## T05H10.1 Ubiquitin carboxyl-terminal hydrolase 47, Caenorhabditis elegans

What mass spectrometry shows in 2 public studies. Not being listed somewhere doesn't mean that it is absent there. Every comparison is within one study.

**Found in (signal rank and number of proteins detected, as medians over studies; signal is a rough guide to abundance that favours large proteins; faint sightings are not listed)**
- L4 larva [rank 980 of 6000 (1 study)]
- whole body [rank 1900 of 5800 (2 studies, 1400 to 2500)]

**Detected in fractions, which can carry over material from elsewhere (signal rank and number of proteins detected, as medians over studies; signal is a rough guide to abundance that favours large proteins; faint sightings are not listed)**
- L4 larva, mitochondria [rank 1600 of 5900 (1 study)]